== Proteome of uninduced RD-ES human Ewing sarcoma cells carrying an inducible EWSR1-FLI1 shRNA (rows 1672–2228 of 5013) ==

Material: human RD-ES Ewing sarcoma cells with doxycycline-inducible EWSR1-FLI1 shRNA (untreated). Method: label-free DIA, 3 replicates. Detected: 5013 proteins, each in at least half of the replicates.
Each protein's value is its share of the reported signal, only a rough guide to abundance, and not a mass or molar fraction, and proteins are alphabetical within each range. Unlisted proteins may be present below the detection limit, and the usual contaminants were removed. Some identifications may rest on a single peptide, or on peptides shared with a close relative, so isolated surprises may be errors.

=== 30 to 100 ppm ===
• AAAS (Aladin)
• AASDHPPT (L-aminoadipate-semialdehyde dehydrogenase-phosphopantetheinyl transferase)
• ABCF3 (ATP-binding cassette sub-family F member 3)
• ABHD10 (Palmitoyl-protein thioesterase ABHD10, mitochondrial)
• ACACA (Acetyl-CoA carboxylase 1)
• ACAD9 (Complex I assembly factor ACAD9, mitochondrial)
• ACADM (Medium-chain specific acyl-CoA dehydrogenase, mitochondrial)
• ACTR10 (Actin-related protein 10)
• ADAM15 (Disintegrin and metalloproteinase domain-containing protein 15)
• ADNP (Activity-dependent neuroprotector homeobox protein)
• AFG3L2 (Mitochondrial inner membrane m-AAA protease component AFG3L2)
• AGK (Acylglycerol kinase, mitochondrial)
• AIDA (Axin interactor, dorsalization-associated protein)
• AIP (AH receptor-interacting protein)
• AKR7A2 (Aflatoxin B1 aldehyde reductase member 2)
• ALG9 (Alpha-1,2-mannosyltransferase ALG9)
• ANAPC7 (Anaphase-promoting complex subunit 7)
• ANK2 (Ankyrin-2)
• ANK3 (Ankyrin-3)
• ANKFY1 (Rabankyrin-5)
• ANKHD1 (Ankyrin repeat and KH domain-containing protein 1)
• ANKLE2 (Ankyrin repeat and LEM domain-containing protein 2)
• ANLN (Anillin)
• ANO6 (Anoctamin-6)
• AP3M1 (AP-3 complex subunit mu-1)
• APOOL (MICOS complex subunit MIC27)
• APP (Amyloid-beta precursor protein)
• ARF5 (ADP-ribosylation factor 5)
• ARF6 (ADP-ribosylation factor 6)
• ARHGAP18 (Rho GTPase-activating protein 18)
• ARHGAP31 (Rho GTPase-activating protein 31)
• ARHGEF12 (Rho guanine nucleotide exchange factor 12)
• ARIH1 (E3 ubiquitin-protein ligase ARIH1)
• ARL3 (ADP-ribosylation factor-like protein 3)
• ARL6IP4 (ADP-ribosylation factor-like protein 6-interacting protein 4)
• ARMCX3 (Armadillo repeat-containing X-linked protein 3)
• ARPC1B (Actin-related protein 2/3 complex subunit 1B)
• ASF1A (Histone chaperone ASF1A)
• ASMTL (Probable bifunctional dTTP/UTP pyrophosphatase/methyltransferase protein)
• ATAD2 (ATPase family AAA domain-containing protein 2)
• ATAD3A (ATPase family AAA domain-containing protein 3A)
• ATG3 (Ubiquitin-like-conjugating enzyme ATG3)
• ATG4B (Cysteine protease ATG4B)
• ATG9A (Autophagy-related protein 9A)
• ATP1B1 (Sodium/potassium-transporting ATPase subunit beta-1)
• ATP5MK (ATP synthase F(0) complex subunit k, mitochondrial)
• ATP6V0A1 (V-type proton ATPase 116 kDa subunit a 1)
• ATP6V0D1 (V-type proton ATPase subunit d 1)
• ATP6V1E1 (V-type proton ATPase subunit E 1)
• ATP6V1G1 (V-type proton ATPase subunit G 1)
• ATP6V1H (V-type proton ATPase subunit H)
• BANF1 (Barrier-to-autointegration factor)
• BAX (Apoptosis regulator BAX)
• BAZ1A (Bromodomain adjacent to zinc finger domain protein 1A)
• BAZ2A (Bromodomain adjacent to zinc finger domain protein 2A)
• BICD2 (Protein bicaudal D homolog 2)
• BID (BH3-interacting domain death agonist)
• BLVRA (Biliverdin reductase A)
• BMS1 (Ribosome biogenesis protein BMS1 homolog)
• CAP2 (Adenylyl cyclase-associated protein 2)
• CARHSP1 (Calcium-regulated heat-stable protein 1)
• CCDC124 (Coiled-coil domain-containing protein 124)
• CCDC158 (Coiled-coil domain-containing protein 158)
• CCDC22 (Coiled-coil domain-containing protein 22)
• CCDC6 (Coiled-coil domain-containing protein 6)
• CCDC88A (Girdin)
• CCNT1 (Cyclin-T1)
• CCNY (Cyclin-Y)
• CDC73 (Parafibromin)
• CDK5RAP3 (CDK5 regulatory subunit-associated protein 3)
• CDK6 (Cyclin-dependent kinase 6)
• CES4A (Carboxylesterase 4A)
• CFAP20 (Cilia- and flagella-associated protein 20)
• CHCHD3 (MICOS complex subunit MIC19)
• CHTOP (Chromatin target of PRMT1 protein)
• CISD2 (CDGSH iron-sulfur domain-containing protein 2)
• CLASP1 (CLIP-associating protein 1)
• CLINT1 (Clathrin interactor 1)
• CLIP1 (CAP-Gly domain-containing linker protein 1)
• CLNS1A (Methylosome subunit pICln)
• CLPB (Mitochondrial disaggregase)
• CLPP (ATP-dependent Clp protease proteolytic subunit, mitochondrial)
• CLPX (ATP-dependent clpX-like chaperone, mitochondrial)
• CLTA (Clathrin light chain A)
• CNIH4 (Protein cornichon homolog 4)
• COASY (Bifunctional coenzyme A synthase)
• COL6A1 (Collagen alpha-1(VI) chain)
• COPS5 (COP9 signalosome complex subunit 5)
• CRNKL1 (Crooked neck-like protein 1)
• CRYBG3 (Very large A-kinase anchor protein)
• CRYZ (Quinone oxidoreductase)
• CSTF1 (Cleavage stimulation factor subunit 1)
• CTBP1 (C-terminal-binding protein 1)
• CTNNBL1 (Beta-catenin-like protein 1)
• CTPS2 (CTP synthase 2)
• CUL4B (Cullin-4B)
• CXADR (Coxsackievirus and adenovirus receptor)
• CYP51A1 (Lanosterol 14-alpha demethylase)
• DCAF7 (DDB1- and CUL4-associated factor 7)
• DDAH1 (N(G),N(G)-dimethylarginine dimethylaminohydrolase 1)
• DDAH2 (Putative hydrolase DDAH2)
• DDRGK1 (DDRGK domain-containing protein 1)
• DDX10 (Probable ATP-dependent RNA helicase DDX10)
• DDX50 (ATP-dependent RNA helicase DDX50)
• DDX56 (Probable ATP-dependent RNA helicase DDX56)
• DENND5A (DENN domain-containing protein 5A)
• DERL1 (Derlin-1)
• DERL2 (Derlin-2)
• DHX29 (ATP-dependent RNA helicase DHX29)
• DHX34 (Probable ATP-dependent RNA helicase DHX34)
• DHX36 (ATP-dependent DNA/RNA helicase DHX36)
• DHX38 (Pre-mRNA-splicing factor ATP-dependent RNA helicase PRP16)
• DHX8 (ATP-dependent RNA helicase DHX8)
• DIDO1 (Death-inducer obliterator 1)
• DLGAP5 (Disks large-associated protein 5)
• DNAJA3 (DnaJ homolog subfamily A member 3, mitochondrial)
• DNAJC13 (DnaJ homolog subfamily C member 13)
• DNPEP (Aspartyl aminopeptidase)
• DNTTIP2 (Deoxynucleotidyltransferase terminal-interacting protein 2)
• DPM1 (Dolichol-phosphate mannosyltransferase subunit 1)
• DPP9 (Dipeptidyl peptidase 9)
• DRAP1 (Dr1-associated corepressor)
• DSP (Desmoplakin)
• EARS2 (Nondiscriminating glutamyl-tRNA synthetase EARS2, mitochondrial)
• ECH1 (Delta(3,5)-Delta(2,4)-dienoyl-CoA isomerase, mitochondrial)
• ECI1 (Enoyl-CoA delta isomerase 1, mitochondrial)
• ECI2 (Enoyl-CoA delta isomerase 2)
• EEF1E1 (Eukaryotic translation elongation factor 1 epsilon-1)
• EFHD2 (EF-hand domain-containing protein D2)
• EHD4 (EH domain-containing protein 4)
• EHHADH (Peroxisomal bifunctional enzyme)
• EIF2B1 (Translation initiation factor eIF2B subunit alpha)
• EIF2B2 (Translation initiation factor eIF2B subunit beta)
• EIF4G3 (Eukaryotic translation initiation factor 4 gamma 3)
• ELOC (Elongin-C)
• ELP2 (Elongator complex protein 2)
• ENO3 (Beta-enolase)
• ENOPH1 (Enolase-phosphatase E1)
• EPHX1 (Epoxide hydrolase 1)
• EPS15L1 (Epidermal growth factor receptor substrate 15-like 1)
• ERH (Enhancer of rudimentary homolog)
• ERLIN1 (Erlin-1)
• ERLIN2 (Erlin-2)
• ESYT2 (Extended synaptotagmin-2)
• ETFA (Electron transfer flavoprotein subunit alpha, mitochondrial)
• ETFB (Electron transfer flavoprotein subunit beta)
• EXD2 (Exonuclease 3'-5' domain-containing protein 2)
• EXOC4 (Exocyst complex component 4)
• EXOC7 (Exocyst complex component 7)
• EXOSC2 (Exosome complex component RRP4)
• EXOSC6 (Exosome complex component MTR3)
• EXOSC9 (Exosome complex component RRP45)
• FABP5 (Fatty acid-binding protein 5)
• FAF1 (FAS-associated factor 1)
• FAM120A (Constitutive coactivator of PPAR-gamma-like protein 1)
• FBN2 (Fibrillin-2)
• FECH (Ferrochelatase, mitochondrial)
• FKBP10 (Peptidyl-prolyl cis-trans isomerase FKBP10)
• FKBP8 (Peptidyl-prolyl cis-trans isomerase FKBP8)
• FMR1 (Fragile X messenger ribonucleoprotein 1)
• FNDC3A (Fibronectin type-III domain-containing protein 3A)
• FOCAD (Focadhesin)
• FRG1 (Protein FRG1)
• FTO (Alpha-ketoglutarate-dependent dioxygenase FTO)
• GAR1 (H/ACA ribonucleoprotein complex subunit 1)
• GATD3 (Glutamine amidotransferase-like class 1 domain-containing protein 3, mitochondrial)
• GCLC (Glutamate--cysteine ligase catalytic subunit)
• GCLM (Glutamate--cysteine ligase regulatory subunit)
• GEMIN4 (Gem-associated protein 4)
• GET4 (Golgi to ER traffic protein 4 homolog)
• GFUS (GDP-L-fucose synthase)
• GGCT (Gamma-glutamylcyclotransferase)
• GGH (Gamma-glutamyl hydrolase)
• GIPC1 (PDZ domain-containing protein GIPC1)
• GIT2 (ARF GTPase-activating protein GIT2)
• GLB1 (Beta-galactosidase)
• GLUL (Glutamine synthetase)
• GNAQ (Guanine nucleotide-binding protein G(q) subunit alpha)
• GNG12 (Guanine nucleotide-binding protein G(I)/G(S)/G(O) subunit gamma-12)
• GNL2 (Nucleolar GTP-binding protein 2)
• GNL3 (Guanine nucleotide-binding protein-like 3)
• GNPDA1 (Glucosamine-6-phosphate deaminase 1)
• GNPNAT1 (Glucosamine 6-phosphate N-acetyltransferase)
• GNS (N-acetylglucosamine-6-sulfatase)
• GORASP2 (Golgi reassembly-stacking protein 2)
• GOSR2 (Golgi SNAP receptor complex member 2)
• GRPEL1 (GrpE protein homolog 1, mitochondrial)
• GSN (Gelsolin)
• GSTM2 (Glutathione S-transferase Mu 2)
• GTF2B (Transcription initiation factor IIB)
• GTF2H1 (General transcription factor IIH subunit 1)
• GTF3C1 (General transcription factor 3C polypeptide 1)
• GYS1 (Glycogen [starch] synthase, muscle)
• HBS1L (HBS1-like protein)
• HECTD3 (E3 ubiquitin-protein ligase HECTD3)
• HELLS (Lymphoid-specific helicase)
• HNRNPLL (Heterogeneous nuclear ribonucleoprotein L-like)
• HOOK3 (Protein Hook homolog 3)
• HSDL2 (Hydroxysteroid dehydrogenase-like protein 2)
• HSPA4L (Heat shock 70 kDa protein 4L)
• HTATSF1 (17S U2 SnRNP complex component HTATSF1)
• HTT (Huntingtin)
• IDH3A (Isocitrate dehydrogenase [NAD] subunit alpha, mitochondrial)
• IFT122 (Intraflagellar transport protein 122 homolog)
• ILK (Scaffold protein ILK)
• ILVBL (2-hydroxyacyl-CoA lyase 2)
• IMPA1 (Inositol monophosphatase 1)
• IMPDH1 (Inosine-5'-monophosphate dehydrogenase 1)
• INTS3 (Integrator complex subunit 3)
• ITGA5 (Integrin alpha-5)
• ITGAV (Integrin alpha-V)
• JMJD6 (Bifunctional arginine demethylase and lysyl-hydroxylase JMJD6)
• JPT1 (Jupiter microtubule associated homolog 1)
• JPT2 (Jupiter microtubule associated homolog 2)
• JUP (Junction plakoglobin)
• KAT7 (Histone acetyltransferase KAT7)
• KHDRBS3 (KH domain-containing, RNA-binding, signal transduction-associated protein 3)
• KIAA1217 (Sickle tail protein homolog)
• KIF1B (Kinesin-like protein KIF1B)
• KIF20A (Kinesin-like protein KIF20A)
• KIF4A (Chromosome-associated kinesin KIF4A)
• KIFBP (KIF-binding protein)
• KMT2C (Histone-lysine N-methyltransferase 2C)
• L1RE1 (LINE-1 retrotransposable element ORF1 protein)
• LAMB2 (Laminin subunit beta-2)
• LANCL1 (Glutathione S-transferase LANCL1)
• LANCL2 (LanC-like protein 2)
• LARP4 (La-related protein 4)
• LAS1L (Ribosomal biogenesis protein LAS1L)
• LEMD2 (LEM domain-containing protein 2)
• LGALS9 (Galectin-9)
• LNPK (Endoplasmic reticulum junction formation protein lunapark)
• LOX (Protein-lysine 6-oxidase)
• LPCAT1 (Lysophosphatidylcholine acyltransferase 1)
• LRRFIP1 (Leucine-rich repeat flightless-interacting protein 1)
• LSM14A (Protein LSM14 homolog A)
• LSM2 (U6 snRNA-associated Sm-like protein LSm2)
• LUC7L (Putative RNA-binding protein Luc7-like 1)
• LYPLA1 (Acyl-protein thioesterase 1)
• MAK16 (Protein MAK16 homolog)
• MAP1S (Microtubule-associated protein 1S)
• MAP2K1 (Dual specificity mitogen-activated protein kinase kinase 1)
• MAP2K2 (Dual specificity mitogen-activated protein kinase kinase 2)
• MAP7D1 (MAP7 domain-containing protein 1)
• MAVS (Mitochondrial antiviral-signaling protein)
• MBD3 (Methyl-CpG-binding domain protein 3)
• MBOAT7 (Membrane-bound acylglycerophosphatidylinositol O-acyltransferase MBOAT7)
• ME2 (NAD-dependent malic enzyme, mitochondrial)
• MESD (LRP chaperone MESD)
• METTL3 (N(6)-adenosine-methyltransferase catalytic subunit METTL3)
• MFF (Mitochondrial fission factor)
• MFN1 (Mitofusin-1)
• MGST3 (Glutathione S-transferase 3, mitochondrial)
• MIA3 (Transport and Golgi organization protein 1 homolog)
• MMUT (Methylmalonyl-CoA mutase, mitochondrial)
• MOV10 (Helicase MOV-10)
• MPDU1 (Mannose-P-dolichol utilization defect 1 protein)
• MPST (3-mercaptopyruvate sulfurtransferase)
• MRC2 (C-type mannose receptor 2)
• MRE11 (Double-strand break repair protein MRE11)
• MRPL11 (Large ribosomal subunit protein uL11m)
• MRPL19 (Large ribosomal subunit protein bL19m)
• MRPL2 (Large ribosomal subunit protein uL2m)
• MRPL24 (Large ribosomal subunit protein uL24m)
• MRPL4 (Large ribosomal subunit protein uL4m)
• MRPL45 (Large ribosomal subunit protein mL45)
• MRPS2 (Small ribosomal subunit protein uS2m)
• MRPS22 (Small ribosomal subunit protein mS22)
• MRPS27 (Small ribosomal subunit protein mS27)
• MRPS9 (Small ribosomal subunit protein uS9m)
• MTA1 (Metastasis-associated protein MTA1)
• MVD (Diphosphomevalonate decarboxylase)
• MVP (Major vault protein)
• MYDGF (Myeloid-derived growth factor)
• MYO9B (Unconventional myosin-IXb)
• NAA25 (N-alpha-acetyltransferase 25, NatB auxiliary subunit)
• NCAPD3 (Condensin-2 complex subunit D3)
• NCAPH (Condensin complex subunit 2)
• NCDN (Neurochondrin)
• NCOA5 (Nuclear receptor coactivator 5)
• NCOR2 (Nuclear receptor corepressor 2)
• NDUFA10 (NADH dehydrogenase [ubiquinone] 1 alpha subcomplex subunit 10, mitochondrial)
• NDUFA13 (NADH dehydrogenase [ubiquinone] 1 alpha subcomplex subunit 13)
• NDUFA4 (Cytochrome c oxidase subunit NDUFA4)
• NDUFB11 (NADH dehydrogenase [ubiquinone] 1 beta subcomplex subunit 11, mitochondrial)
• NDUFB4 (NADH dehydrogenase [ubiquinone] 1 beta subcomplex subunit 4)
• NDUFB5 (NADH dehydrogenase [ubiquinone] 1 beta subcomplex subunit 5, mitochondrial)
• NECAP2 (Adaptin ear-binding coat-associated protein 2)
• NECTIN2 (Nectin-2)
• NEK9 (Serine/threonine-protein kinase Nek9)
• NELFCD (Negative elongation factor C/D)
• NFASC (Neurofascin)
• NHP2 (H/ACA ribonucleoprotein complex subunit 2)
• NIBAN1 (Protein Niban 1)
• NID2 (Nidogen-2)
• NIF3L1 (NIF3-like protein 1)
• NIPSNAP1 (Protein NipSnap homolog 1)
• NIPSNAP2 (Protein NipSnap homolog 2)
• NMD3 (60S ribosomal export protein NMD3)
• NNT (NAD(P) transhydrogenase, mitochondrial)
• NOC3L (Nucleolar complex protein 3 homolog)
• NOC4L (Nucleolar complex protein 4 homolog)
• NOL11 (Nucleolar protein 11)
• NOL6 (Nucleolar protein 6)
• NOP14 (Nucleolar protein 14)
• NPM3 (Nucleoplasmin-3)
• NSA2 (Ribosome biogenesis protein NSA2 homolog)
• NT5C2 (Cytosolic purine 5'-nucleotidase)
• NT5DC1 (5'-nucleotidase domain-containing protein 1)
• NUCB1 (Nucleobindin-1)
• NUDT1 (Oxidized purine nucleoside triphosphate hydrolase)
• NUDT4 (Diphosphoinositol polyphosphate phosphohydrolase 2)
• NUP43 (Nucleoporin Nup43)
• NUP85 (Nuclear pore complex protein Nup85)
• NUP88 (Nuclear pore complex protein Nup88)
• NUP98 (Nuclear pore complex protein Nup98-Nup96)
• NXF1 (Nuclear RNA export factor 1)
• NXN (Nucleoredoxin)
• OAS2 (2'-5'-oligoadenylate synthase 2)
• OCIAD1 (OCIA domain-containing protein 1)
• OGFR (Opioid growth factor receptor)
• ORC3 (Origin recognition complex subunit 3)
• OSBPL8 (Oxysterol-binding protein-related protein 8)
• OSBPL9 (Oxysterol-binding protein-related protein 9)
• OSGEP (tRNA N6-adenosine threonylcarbamoyltransferase)
• OSTC (Oligosaccharyltransferase complex subunit OSTC)
• PAF1 (RNA polymerase II-associated factor 1 homolog)
• PALLD (Palladin)
• PALM2AKAP2 (PALM2-AKAP2 fusion protein)
• PAPOLA (Poly(A) polymerase alpha)
• PARN (Poly(A)-specific ribonuclease PARN)
• PARP9 (Protein mono-ADP-ribosyltransferase PARP9)
• PARVA (Alpha-parvin)
• PCBD2 (Pterin-4-alpha-carbinolamine dehydratase 2)
• PCBP3 (Poly(rC)-binding protein 3)
• PCYOX1 (Prenylcysteine oxidase 1)
• PCYT1A (Choline-phosphate cytidylyltransferase A)
• PDCD10 (Programmed cell death protein 10)
• PDCD4 (Programmed cell death protein 4)
• PDCD5 (Programmed cell death protein 5)
• PDCD6 (Programmed cell death protein 6)
• PDCL3 (Phosducin-like protein 3)
• PDE3A (cGMP-inhibited 3',5'-cyclic phosphodiesterase 3A)
• PDPR (Pyruvate dehydrogenase phosphatase regulatory subunit, mitochondrial)
• PEPD (Xaa-Pro dipeptidase)
• PHF6 (PHD finger protein 6)
• PHKA2 (Phosphorylase b kinase regulatory subunit alpha, liver isoform)
• PIN1 (Peptidyl-prolyl cis-trans isomerase NIMA-interacting 1)
• PIN4 (Peptidyl-prolyl cis-trans isomerase NIMA-interacting 4)
• PLIN1 (Perilipin-1)
• PMM2 (Phosphomannomutase 2)
• PMPCA (Mitochondrial-processing peptidase subunit alpha)
• PNO1 (RNA-binding protein PNO1)
• PNPT1 (Polyribonucleotide nucleotidyltransferase 1, mitochondrial)
• POFUT1 (GDP-fucose protein O-fucosyltransferase 1)
• POGLUT3 (Protein O-glucosyltransferase 3)
• POGZ (Pogo transposable element with ZNF domain)
• POLA1 (DNA polymerase alpha catalytic subunit)
• POLD2 (DNA polymerase delta subunit 2)
• POLDIP2 (Polymerase delta-interacting protein 2)
• POLR1G (DNA-directed RNA polymerase I subunit RPA34)
• POLR2C (DNA-directed RNA polymerase II subunit RPB3)
• POLR2E (DNA-directed RNA polymerases I, II, and III subunit RPABC1)
• POLR2H (DNA-directed RNA polymerases I, II, and III subunit RPABC3)
• PON2 (Serum paraoxonase/arylesterase 2)
• POP1 (Ribonucleases P/MRP protein subunit POP1)
• PPFIBP1 (Liprin-beta-1)
• PPIG (Peptidyl-prolyl cis-trans isomerase G)
• PPP1CC (Serine/threonine-protein phosphatase PP1-gamma catalytic subunit)
• PPP1R10 (Serine/threonine-protein phosphatase 1 regulatory subunit 10)
• PPP1R14B (Protein phosphatase 1 regulatory subunit 14B)
• PPP1R18 (Phostensin)
• PPP1R7 (Protein phosphatase 1 regulatory subunit 7)
• PPP2R1B (Serine/threonine-protein phosphatase 2A 65 kDa regulatory subunit A beta isoform)
• PPP2R5E (Serine/threonine-protein phosphatase 2A 56 kDa regulatory subunit epsilon isoform)
• PPP3CA (Protein phosphatase 3 catalytic subunit alpha)
• PPP3R1 (Calcineurin subunit B type 1)
• PPP4C (Serine/threonine-protein phosphatase 4 catalytic subunit)
• PPP4R3A (Serine/threonine-protein phosphatase 4 regulatory subunit 3A)
• PPP6C (Serine/threonine-protein phosphatase 6 catalytic subunit)
• PPP6R1 (Serine/threonine-protein phosphatase 6 regulatory subunit 1)
• PPRC1 (Peroxisome proliferator-activated receptor gamma coactivator-related protein 1)
• PPT1 (Palmitoyl-protein thioesterase 1)
• PQBP1 (Polyglutamine-binding protein 1)
• PRIM2 (DNA primase large subunit)
• PRKAG1 (5'-AMP-activated protein kinase subunit gamma-1)
• PRKRA (Interferon-inducible double-stranded RNA-dependent protein kinase activator A)
• PRPF31 (U4/U6 small nuclear ribonucleoprotein Prp31)
• PRPSAP2 (Phosphoribosyl pyrophosphate synthase-associated protein 2)
• PRRC1 (Protein PRRC1)
• PRXL2A (Peroxiredoxin-like 2A)
• PSAP (Prosaposin)
• PSIP1 (PC4 and SFRS1-interacting protein)
• PSMD10 (26S proteasome non-ATPase regulatory subunit 10)
• PSME4 (Proteasome activator complex subunit 4)
• PSMF1 (Proteasome inhibitor PI31 subunit)
• PSMG2 (Proteasome assembly chaperone 2)
• PTGES2 (Prostaglandin E synthase 2)
• PTK2 (Focal adhesion kinase 1)
• PTPN14 (Tyrosine-protein phosphatase non-receptor type 14)
• PTPN23 (Tyrosine-protein phosphatase non-receptor type 23)
• PTPRF (Receptor-type tyrosine-protein phosphatase F)
• PTRH2 (Peptidyl-tRNA hydrolase 2, mitochondrial)
• PUM1 (Pumilio homolog 1)
• PWP2 (Periodic tryptophan protein 2 homolog)
• PYM1 (Partner of Y14 and mago)
• QKI (KH domain-containing RNA-binding protein QKI)
• RAB3GAP1 (Rab3 GTPase-activating protein catalytic subunit)
• RABEP2 (Rab GTPase-binding effector protein 2)
• RABGAP1 (Rab GTPase-activating protein 1)
• RAD50 (DNA repair protein RAD50)
• RAE1 (mRNA export factor RAE1)
• RAI14 (Ankycorbin)
• RALA (Ras-related protein Ral-A)
• RANBP3 (Ran-binding protein 3)
• RAPH1 (Ras-associated and pleckstrin homology domains-containing protein 1)
• RASGRP4 (RAS guanyl-releasing protein 4)
• RB1 (Retinoblastoma-associated protein)
• RBM10 (RNA-binding protein 10)
• RBM17 (Splicing factor 45)
• RBM26 (RNA-binding protein 26)
• RBMX (RNA-binding motif protein, X chromosome)
• REEP5 (Receptor expression-enhancing protein 5)
• REPS1 (RalBP1-associated Eps domain-containing protein 1)
• REXO2 (Oligoribonuclease, mitochondrial)
• RFC4 (Replication factor C subunit 4)
• RFC5 (Replication factor C subunit 5)
• RHEB (GTP-binding protein Rheb)
• RHOC (Rho-related GTP-binding protein RhoC)
• RMDN3 (Regulator of microtubule dynamics protein 3)
• RNF20 (E3 ubiquitin-protein ligase BRE1A)
• RNF40 (E3 ubiquitin-protein ligase BRE1B)
• RPA3 (Replication protein A 14 kDa subunit)
• RPF2 (Ribosome production factor 2 homolog)
• RPRD1B (Regulation of nuclear pre-mRNA domain-containing protein 1B)
• RPS29 (Small ribosomal subunit protein uS14)
• RPTOR (Regulatory-associated protein of mTOR)
• RTCA (RNA 3'-terminal phosphate cyclase)
• RTF1 (RNA polymerase-associated protein RTF1 homolog)
• RTN1 (Reticulon-1)
• RTN3 (Reticulon-3)
• SAP18 (Histone deacetylase complex subunit SAP18)
• SDHB (Succinate dehydrogenase [ubiquinone] iron-sulfur subunit, mitochondrial)
• SEC11A (Signal peptidase complex catalytic subunit SEC11A)
• SEC16A (Protein transport protein Sec16A)
• SELENOO (Protein adenylyltransferase SelO, mitochondrial)
• SEPTIN4 (Septin-4)
• SERPINB6 (Serpin B6)
• SETD3 (Actin-histidine N-methyltransferase)
• SF3B6 (Splicing factor 3B subunit 6)
• SGPL1 (Sphingosine-1-phosphate lyase 1)
• SGTB (Small glutamine-rich tetratricopeptide repeat-containing protein beta)
• SH3GLB1 (Endophilin-B1)
• SKIC3 (Superkiller complex protein 3)
• SKIC8 (Superkiller complex protein 8)
• SLC25A11 (Mitochondrial 2-oxoglutarate/malate carrier protein)
• SLC25A13 (Electrogenic aspartate/glutamate antiporter SLC25A13, mitochondrial)
• SLC27A4 (Long-chain fatty acid transport protein 4)
• SLC5A6 (Sodium-dependent multivitamin transporter)
• SLC7A11 (Cystine/glutamate transporter)
• SLIRP (SRA stem-loop-interacting RNA-binding protein, mitochondrial)
• SMAP (Small acidic protein)
• SMARCB1 (SWI/SNF-related matrix-associated actin-dependent regulator of chromatin subfamily B member 1)
• SMARCE1 (SWI/SNF-related matrix-associated actin-dependent regulator of chromatin subfamily E member 1)
• SNRPB2 (U2 small nuclear ribonucleoprotein B'')
• SNTB2 (Beta-2-syntrophin)
• SNU13 (NHP2-like protein 1)
• SNW1 (SNW domain-containing protein 1)
• SNX3 (Sorting nexin-3)
• SNX6 (Sorting nexin-6)
• SORL1 (Sortilin-related receptor)
• SPAG5 (Sperm-associated antigen 5)
• SPART (Spartin)
• SPATS2 (Spermatogenesis-associated serine-rich protein 2)
• SPCS3 (Signal peptidase complex subunit 3)
• SPN (Leukosialin)
• SPTBN2 (Spectrin beta chain, non-erythrocytic 2)
• SPTBN5 (Spectrin beta chain, non-erythrocytic 5)
• SQSTM1 (Sequestosome-1)
• SRI (Sorcin)
• SRP9 (Signal recognition particle 9 kDa protein)
• SSR3 (Translocon-associated protein subunit gamma)
• ST13 (Hsc70-interacting protein)
• STRBP (Spermatid perinuclear RNA-binding protein)
• STRN (Striatin)
• STX11 (Syntaxin-11)
• STX12 (Syntaxin-12)
• SUCLA2 (Succinate--CoA ligase [ADP-forming] subunit beta, mitochondrial)
• SUCLG1 (Succinate--CoA ligase [ADP/GDP-forming] subunit alpha, mitochondrial)
• SUGP2 (SURP and G-patch domain-containing protein 2)
• SUN2 (SUN domain-containing protein 2)
• SUPV3L1 (ATP-dependent RNA helicase SUPV3L1, mitochondrial)
• SYAP1 (Synapse-associated protein 1)
• SYMPK (Symplekin)
• SYPL1 (Synaptophysin-like protein 1)
• TAF1 (Transcription initiation factor TFIID subunit 1)
• TAF15 (TATA-binding protein-associated factor 2N)
• TBC1D9B (TBC1 domain family member 9B)
• TBL2 (Transducin beta-like protein 2)
• TBR1 (T-box brain protein 1)
• TBXAS1 (Thromboxane-A synthase)
• TCEA1 (Transcription elongation factor A protein 1)
• TECR (Very-long-chain enoyl-CoA reductase)
• TEX10 (Testis-expressed protein 10)
• TFIP11 (Tuftelin-interacting protein 11)
• TGFBR1 (TGF-beta receptor type-1)
• THUMPD1 (THUMP domain-containing protein 1)
• TIA1 (Cytotoxic granule associated RNA binding protein TIA1)
• TIAL1 (Nucleolysin TIAR)
• TM9SF4 (Transmembrane 9 superfamily member 4)
• TMED2 (Transmembrane emp24 domain-containing protein 2)
• TMED9 (Transmembrane emp24 domain-containing protein 9)
• TMEM165 (Putative divalent cation/proton antiporter TMEM165)
• TMX2 (Thioredoxin-related transmembrane protein 2)
• TMX3 (Protein disulfide-isomerase TMX3)
• TNPO2 (Transportin-2)
• TNRC6B (Trinucleotide repeat-containing gene 6B protein)
• TOR1AIP1 (Torsin-1A-interacting protein 1)
• TPX2 (Targeting protein for Xklp2)
• TRA2A (Transformer-2 protein homolog alpha)
• TRIM16 (Tripartite motif-containing protein 16)
• TRIM26 (Tripartite motif-containing protein 26)
• TRIP11 (Thyroid receptor-interacting protein 11)
• TRMT112 (Multifunctional methyltransferase subunit TRM112-like protein)
• TRMT6 (tRNA (adenine(58)-N(1))-methyltransferase non-catalytic subunit TRM6)
• TSNAX (Translin-associated protein X)
• TSPO (Translocator protein)
• TUBB2B (Tubulin beta-2B chain)
• TUBGCP3 (Gamma-tubulin complex component 3)
• UACA (Uveal autoantigen with coiled-coil domains and ankyrin repeats)
• UBE3A (Ubiquitin-protein ligase E3A)
• UBE4B (Ubiquitin conjugation factor E4 B)
• UBFD1 (Ubiquitin domain-containing protein UBFD1)
• USP24 (Ubiquitin carboxyl-terminal hydrolase 24)
• USP4 (Ubiquitin carboxyl-terminal hydrolase 4)
• USP47 (Ubiquitin carboxyl-terminal hydrolase 47)
• USP8 (Ubiquitin carboxyl-terminal hydrolase 8)
• UTP11 (Probable U3 small nucleolar RNA-associated protein 11)
• VAMP3 (Vesicle-associated membrane protein 3)
• VAV2 (Guanine nucleotide exchange factor VAV2)
• VIRMA (Protein virilizer homolog)
• VPS4A (Vacuolar protein sorting-associated protein 4A)
• VRK2 (Serine/threonine-protein kinase VRK2)
• VTA1 (Vacuolar protein sorting-associated protein VTA1 homolog)
• WASHC4 (WASH complex subunit 4)
• WASHC5 (WASH complex subunit 5)
• WBP11 (WW domain-binding protein 11)
• WDFY1 (WD repeat and FYVE domain-containing protein 1)
• WDR18 (WD repeat-containing protein 18)
• WDR70 (WD repeat-containing protein 70)
• WDR74 (WD repeat-containing protein 74)
• WDR82 (WD repeat-containing protein 82)
• WHRN (Whirlin)
• XAB2 (Pre-mRNA-splicing factor SYF1)
• ZC3H18 (Zinc finger CCCH domain-containing protein 18)
• ZMPSTE24 (CAAX prenyl protease 1 homolog)
• ZW10 (Centromere/kinetochore protein zw10 homolog)